B2R6A0 cDNA, FLJ92856, highly similar to Homo sapiens protein kinase, AMP-activated, beta 1 non-catalytic subunit (PRKAB1), mRNA in Homo sapiens

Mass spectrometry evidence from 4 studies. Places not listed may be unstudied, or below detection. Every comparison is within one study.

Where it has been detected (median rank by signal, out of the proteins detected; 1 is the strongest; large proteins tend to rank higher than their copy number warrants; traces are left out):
• T24 cells	#2600 of 5700 (1 study)
• blood platelets	#2300 of 4100 (1 study)
• AML cells	#3000 of 5700 (1 study)
• coronary artery smooth muscle cells	#2600 of 4000 (1 study)